# Saccharomyces cerevisiae Flap endonuclease 1 (RAD27) [P26793]

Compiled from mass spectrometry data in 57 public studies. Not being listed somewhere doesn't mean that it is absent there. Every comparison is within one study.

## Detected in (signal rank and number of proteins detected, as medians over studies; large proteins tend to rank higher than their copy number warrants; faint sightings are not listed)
• cultured cells: #1600 of 3600 (53 studies, middle half 1300 to 1900)

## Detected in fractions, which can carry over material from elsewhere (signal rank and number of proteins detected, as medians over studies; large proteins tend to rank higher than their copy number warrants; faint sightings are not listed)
• cultured cells, 78,000 g pellet: #670 of 2800 (1 study)
• cultured cells, chromatin: #910 of 4000 (1 study)

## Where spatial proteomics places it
• nucleus: yeast cells

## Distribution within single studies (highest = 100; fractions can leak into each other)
• fractions of cultured cells: whole 100, crude membranes 89, carbonate-washed membranes 54, ER membranes, Rtn1 immunoisolation 44
• fractions of cultured cells: 78,000 g pellet 100, 24,000 g pellet 38, cytosol 36, 1,000 g pellet 36, down to 6,000 g pellet 23

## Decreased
• tunicamycin (4 h) vs untreated, in wild-type Saccharomyces cerevisiae cells grown in SCD medium: 1.8× (n=4)
• nitrogen limitation (C/N 30) vs carbon limitation, in Saccharomyces cerevisiae chemostat cultures at dilution rate 0.2 per hour: 1.4× (n=2)
• nitrogen limitation (C/N 50) vs carbon limitation, in Saccharomyces cerevisiae chemostat cultures at dilution rate 0.2 per hour: 1.4× (n=2)
• ethanol vs glucose as carbon source, wild type, in Saccharomyces cerevisiae cells: 1.5× (n=4)
• Sam37 S194E,S199E,T201E phosphomimetic mutant vs wild type, both at 37 °C, in mitochondria isolated from Saccharomyces cerevisiae YPH499 cells: 1.9× (n=4)